A2M Alpha-2-macroglobulin in Bos taurus

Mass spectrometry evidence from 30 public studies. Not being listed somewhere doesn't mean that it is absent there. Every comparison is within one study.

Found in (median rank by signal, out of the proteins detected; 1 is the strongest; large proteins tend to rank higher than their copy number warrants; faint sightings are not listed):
• corpus luteum | #14 of 1700 (1 study)
• blood serum | #8 of 400 (1 study)
• testis | #30 of 4400 (1 study)
• blood plasma | #7 of 220 (2 studies, 5 to 9)
• rumen epithelium | #32 of 3000 (1 study)
• foodcrust | #22 of 230 (1 study)
• submandibular gland | #120 of 3100 (1 study)
• kidney | #180 of 5200 (1 study)
• arcuate nucleus | #180 of 4300 (1 study)
• embryo | #120 of 1700 (1 study)
• milk (Bos mutus with Bos taurus) | #61 of 410 (1 study)
• vitreous humor | #120 of 1200 (1 study)
• milk | #76 of 410 (2 studies, 45 to 110)
• anterior pituitary | #290 of 3800 (1 study)
• cottage cheese (microbial community with Bos taurus) | #140 of 700 (1 study)
• liver | #150 of 720 (1 study)
• cerebral cortex | #220 of 1200 (1 study)
• long bone | #62 of 90 (1 study)
• skeletal muscle | #270 of 940 (1 study)
• yogurt (microbial community with Bos taurus) | #240 of 580 (1 study)
• Brie cheese (microbial community with Bos taurus) | #380 of 1400 (1 study)
• longissimus thoracis muscle | #340 of 600 (1 study)
• cumulus cells | #830 of 2100 (1 study)

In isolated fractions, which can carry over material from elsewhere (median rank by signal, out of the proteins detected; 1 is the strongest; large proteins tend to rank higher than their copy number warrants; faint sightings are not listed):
• fetal bovine serum, small extracellular vesicles | #2 of 800 (1 study)
• blood serum, filter-retained particles | #14 of 1100 (1 study)
• uterine fluid, extracellular vesicles | #36 of 1600 (2 studies, 8 to 63)
• wastewater, soluble fraction (Homo sapiens with Sus scrofa with Gallus gallus with Bos taurus with Rattus norvegicus with Mus musculus) | #59 of 620 (1 study)
• liver, membranes | #93 of 1000 (1 study)
• bone, hydroxylamine extract | #65 of 410 (1 study)
• oviduct, decellularized extracellular matrix | #190 of 2500 (1 study)
• vitreous humor, extracellular vesicles | #150 of 970 (1 study)
• endometrium, decellularized extracellular matrix | #230 of 1900 (1 study)
• ovarian medulla, decellularized extracellular matrix | #260 of 2200 (1 study)
• infant formula, extracellular vesicles | #120 of 480 (1 study)
• bone, guanidine HCl extract | #150 of 620 (1 study)
• ovarian cortex, decellularized extracellular matrix | #330 of 1900 (1 study)

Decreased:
• corpus luteum of German Fleckvieh dairy cows | estrous cycle day 8-12 vs day 5-7 | 1.9x (n=8)
• small extracellular vesicles isolated by ultracentrifugation from foetal bovine serum | heat inactivation after EV depletion vs no heat inactivation | 3x (n=3)